## Pseudomonas aeruginosa xcpT – Type II secretion system core protein G

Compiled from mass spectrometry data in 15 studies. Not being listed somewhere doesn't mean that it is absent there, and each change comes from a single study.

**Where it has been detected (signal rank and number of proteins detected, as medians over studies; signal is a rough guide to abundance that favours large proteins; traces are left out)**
- cultured cells | no. 1100 of 2800 (13 studies, middle half 700 to 1300)
- cultured cells (Pseudomonas aeruginosa with Pseudomonas phage phiKZ) | no. 1500 of 3300 (1 study)
- cultured cells (Pseudomonas aeruginosa with Pseudomonas phage WCHPA-P1) | no. 1700 of 3400 (1 study)
- intracellular in epithelial cells (Pseudomonas aeruginosa with Homo sapiens) | no. 2800 of 4200 (1 study)

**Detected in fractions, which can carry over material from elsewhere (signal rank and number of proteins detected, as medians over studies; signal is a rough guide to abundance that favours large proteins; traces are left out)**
- cultured cells, membranes | no. 210 of 3600 (1 study)

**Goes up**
- carbenicillin (4 h) vs untreated 4 h control [Pseudomonas aeruginosa clinical isolate LESB58 grown in cation-adjusted Mueller-Hinton broth]: 2.4-fold (n=4)
- nutrient-replete growth vs 48 h nitrogen starvation [Pseudomonas aeruginosa UCBPP-PA14 cells in MOPS minimal medium]: 6.9-fold (n=4)